# PF3D7_0707400, AAA family ATPase, putative, Plasmodium falciparum [C0H4M1]

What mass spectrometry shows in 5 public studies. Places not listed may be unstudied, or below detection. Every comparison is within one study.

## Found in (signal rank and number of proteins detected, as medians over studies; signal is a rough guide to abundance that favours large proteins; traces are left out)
- gametocytes	no. 510 of 4300 (1 study)
- cultured cells	no. 1100 of 3800 (2 studies, 410 to 1800)
- asexual blood stage (Plasmodium falciparum with Homo sapiens)	no. 1700 of 5900 (1 study)
- stage V gametocytes	no. 1400 of 2300 (1 study)
- cultured cells (Plasmodium falciparum with Homo sapiens)	no. 1500 of 2500 (1 study)